== Family with sequence similarity 120 member C (Fam120c), Rattus norvegicus ==

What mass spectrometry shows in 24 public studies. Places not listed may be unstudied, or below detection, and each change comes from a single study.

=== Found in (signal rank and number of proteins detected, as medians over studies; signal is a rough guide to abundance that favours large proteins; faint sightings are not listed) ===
• spinal cord [no. 1700 of 6700 (2 studies, 1600 to 1900)]
• neurointermediate lobe of pituitary [no. 1900 of 7400 (2 studies, 1600 to 2200)]
• brain [no. 2200 of 6100 (2 studies, 2100 to 2200)]
• cerebellum molecular layer [no. 2100 of 5100 (1 study)]
• oligodendrocyte precursor cells [no. 1700 of 3400 (1 study)]
• cultured neuronal cells [no. 2600 of 6300 (1 study)]
• cerebellar white matter [no. 2400 of 4900 (1 study)]
• cortical neurons [no. 2400 of 4700 (1 study)]
• hippocampus [no. 3000 of 6400 (4 studies, 2700 to 3900)]
• frontal cortex [no. 3300 of 6700 (1 study)]
• medial amygdala [no. 2700 of 4500 (1 study)]
• nucleus accumbens [no. 3100 of 5900 (2 studies, 3000 to 3300)]
• bone marrow mesenchymal stromal cells [no. 3500 of 7300 (1 study)]
• heart [no. 3600 of 6500 (2 studies, 3100 to 4100)]
• trigeminal ganglion [no. 3100 of 4800 (1 study)]
• submandibular gland [no. 3100 of 4700 (1 study)]
• right atrium [no. 3500 of 5700 (1 study)]
• left ventricle [no. 3400 of 5400 (1 study)]
• left atrium [no. 3700 of 5600 (1 study)]
• kidney [no. 4500 of 7600 (2 studies, 4400 to 4700)]
• INS-1E cells [no. 6900 of 10000 (1 study)]